**NADH dehydrogenase [ubiquinone] 1 alpha subcomplex subunit 5 (NDUFA5) in Macaca fascicularis [Q4R5J1]**

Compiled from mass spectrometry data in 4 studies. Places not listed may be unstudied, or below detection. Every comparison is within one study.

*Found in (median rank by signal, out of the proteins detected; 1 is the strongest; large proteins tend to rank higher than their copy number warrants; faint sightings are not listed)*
  cerebral cortex [#480 of 5300 (1 study)]
  sperm [#280 of 1500 (1 study)]
  spinal cord [#830 of 5200 (1 study)]
  liver [#1500 of 4300 (1 study)]

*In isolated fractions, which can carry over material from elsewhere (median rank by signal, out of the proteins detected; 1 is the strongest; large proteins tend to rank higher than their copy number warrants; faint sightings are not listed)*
  cerebral cortex, synaptosomes [#240 of 7900 (1 study)]